## mcm3 (DNA replication licensing factor mcm3), Schizosaccharomyces pombe [P30666]

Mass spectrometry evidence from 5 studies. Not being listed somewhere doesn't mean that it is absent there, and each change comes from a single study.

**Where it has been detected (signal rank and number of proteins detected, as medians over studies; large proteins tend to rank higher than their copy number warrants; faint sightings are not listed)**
* cultured cells	no. 960 of 2400 (3 studies, 810 to 1100)

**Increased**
* thiamine (6 h, slp1 repression) vs 0 h, in fission yeast p41-nmt1:slp1 cells grown in EMM: 1.7x (n=4)

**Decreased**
* phosphate-free medium for 8 h vs before starvation, in Schizosaccharomyces pombe whole-cell lysates: 1.5x
* phosphate-free medium for 12 h vs before starvation, in Schizosaccharomyces pombe whole-cell lysates: 1.6x
* phosphate-free medium for 24 h vs before starvation, in Schizosaccharomyces pombe whole-cell lysates: 1.6x
* phosphate starvation for 12 h vs phosphate-replete medium, in culture medium of Schizosaccharomyces pombe cells grown in defined synthetic medium for 12 h: 1.6x (n=3)